Title: Pax6, Paired box protein Pax-6 in Mus musculus

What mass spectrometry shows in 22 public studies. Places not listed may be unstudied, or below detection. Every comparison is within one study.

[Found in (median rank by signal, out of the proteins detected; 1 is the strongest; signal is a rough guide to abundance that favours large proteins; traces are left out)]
  retinal progenitor cells [#1200 of 4700 (1 study)]
  tendon [#1000 of 2300 (1 study)]
  pancreatic islets [#1900 of 7200 (4 studies, 1500 to 3300)]
  MIN6 cells [#3700 of 8300 (1 study)]
  retina [#2800 of 4600 (6 studies, 740 to 3100)]
  cerebellum [#3700 of 6700 (4 studies, 3500 to 4400)]
  spinal cord stem cell cultures [#4500 of 7700 (1 study)]
  MutuDC cells [#4200 of 6400 (1 study)]

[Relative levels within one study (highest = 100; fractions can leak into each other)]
  fractions of neural stem cells: nucleus 100, whole 31, cytosol 5

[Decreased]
  pancreatic islets of female mice | beta-cell Vps41 knockout vs floxed control | 2.3× (n=3)

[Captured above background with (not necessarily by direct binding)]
  anti-TBL1XR1 pull-downs from mouse MIN6 insulinoma cells vs anti-FLAG control pull-downs from mouse MIN6 insulinoma cells | anti-TBL1XR1 pull-down vs anti-FLAG control pull-down | 6.8× (n=4)
  nucleic acid affinity pull-downs from lysates of mouse RAW 264.7 macrophages | double-stranded ISD vs single-stranded ISD DNA | 10× (n=4)

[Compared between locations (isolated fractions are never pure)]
  Mus musculus | cerebellum vs frontal cortex | quantified only in Cerebellum (n=8)
  mouse neural stem cells | nucleus vs whole cell input | 3.2× higher (n=4)
  mouse neural stem cells | nucleus vs cytosol | 19× higher (n=4)